**SYPL2 Synaptophysin like 2 in Sus scrofa [ENSSSCP00000048683.2]**

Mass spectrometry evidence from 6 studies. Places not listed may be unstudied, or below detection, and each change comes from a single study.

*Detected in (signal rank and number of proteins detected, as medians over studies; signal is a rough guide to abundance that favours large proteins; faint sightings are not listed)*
longissimus dorsi muscle  rank 440 of 5100 (1 study)
skeletal muscle  rank 280 of 1900 (2 studies, 270 to 290)
fermented sausage (Sus scrofa with Lactococcus lactis)  rank 300 of 1900 (1 study)
skeletal muscle  rank 440 of 780 (1 study)
vocal fold  rank 770 of 1600 (1 study)

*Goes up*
6 months vs 0 months old, small-body Lijiang pigs — longissimus dorsi muscle of small-body Lijiang pigs — 1.9× (n=3)